== AIM1, Peroxisomal fatty acid beta-oxidation multifunctional protein AIM1 in Arabidopsis thaliana ==

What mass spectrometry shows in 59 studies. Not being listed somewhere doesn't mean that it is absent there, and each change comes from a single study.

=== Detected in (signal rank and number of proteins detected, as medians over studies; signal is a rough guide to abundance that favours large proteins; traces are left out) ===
- seed | #310 of 1400 (3 studies, 260 to 490)
- cell suspension culture | #610 of 4800 (1 study)
- dry seed | #490 of 2800 (1 study)
- root | #720 of 5700 (6 studies, 400 to 770)
- leaf epidermis | #660 of 3700 (1 study)
- leaf epidermis (Arabidopsis thaliana with Fusarium graminearum) | #790 of 3600 (1 study)
- seedling | #930 of 4200 (18 studies, middle half 660 to 1300)
- shoot | #960 of 4400 (5 studies, 450 to 1200)
- whole plant | #1100 of 4600 (5 studies, 720 to 3800)
- leaf | #900 of 2700 (12 studies, middle half 810 to 1200)
- cultured cells | #1100 of 3500 (3 studies, 410 to 1800)
- seedling (Arabidopsis thaliana with Actinacidiphila bryophytorum) | #1000 of 2400 (1 study)
- rosette | #1300 of 3800 (3 studies, 980 to 2400)
- seedling (Arabidopsis thaliana with Actinacidiphila cocklensis) | #1100 of 2400 (1 study)
- mature pollen | #1600 of 3700 (1 study)

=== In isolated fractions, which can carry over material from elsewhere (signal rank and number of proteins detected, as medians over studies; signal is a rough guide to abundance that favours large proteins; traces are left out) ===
- leaf, ammonium sulfate fraction | #58 of 1300 (1 study)
- seed, monosomes | #370 of 6300 (1 study)
- seed, polysomes | #870 of 5300 (1 study)
- chloroplasts | #790 of 3700 (1 study)
- shoot, thylakoids | #740 of 2600 (1 study)

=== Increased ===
- Cvi-0 vs Col-0, imbibed seeds, polysomal fraction — seeds of Arabidopsis thaliana accession Cvi-0 vs seeds of Arabidopsis thaliana accession Col-0 — 2.6x (n=3)
- 150 mM NaCl for 2 days vs untreated, in Col-0 — seedlings of Arabidopsis thaliana Col-0 — 1.9x (n=3)
- chs5 mutant vs Col-0 wild type, both mock-inoculated — axenic Arabidopsis thaliana seedlings grown in vitro for 24 days — 2.1x (n=3)
- var1-1 mutant vs wild type, under cold stress at 12 °C — whole Arabidopsis thaliana plants — 1.9x (n=3)

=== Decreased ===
- phosphate vs phosphate-starved — Arabidopsis thaliana suspension cell cultures — 1.7x (n=4)
- 72 h vs 48 h after imbibition — seeds of Arabidopsis thaliana Col-0 — 5.4x (n=3)
- carbon starvation vs control with carbon — Arabidopsis thaliana Col-0 plants — 2.3x (n=4)
- nitrogen starvation vs control with nitrogen — Arabidopsis thaliana Col-0 plants — 2x (n=4)
- nitrogen starvation vs control with nitrogen, in atg5 knockout — Arabidopsis thaliana plants — 1.9x (n=4)
- nitrogen starvation vs control with nitrogen, in atg7 knockout — Arabidopsis thaliana plants — 1.9x (n=4)

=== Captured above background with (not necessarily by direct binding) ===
- 5PCP-InsP5 bead pull-down vs control beads — roots of 3-week-old Arabidopsis thaliana seedlings — quantified only in InsP7 analog beads (n=2)
- 3HA-FBW2 pull-down vs Col-0 control — anti-HA immunoprecipitates from Arabidopsis thaliana seedlings — 17x (n=4)
- 3HA-FBW2 pull-down in ago1-27 mutant vs Col-0 control — anti-HA immunoprecipitates from Arabidopsis thaliana seedlings — 44x (n=4)
- AtGRP7 RNA bait pull-down vs empty beads — AtGRP7 RNA-bait pull-downs from nuclear protein extract of Arabidopsis thaliana seedlings vs empty-bead pull-downs from nuclear protein extract of Arabidopsis thaliana seedlings — 2.1x (n=4)
- 5PCP-InsP5 bead pull-down vs control beads — shoots of 3-week-old Arabidopsis thaliana seedlings — quantified only in InsP7 analog beads (n=2)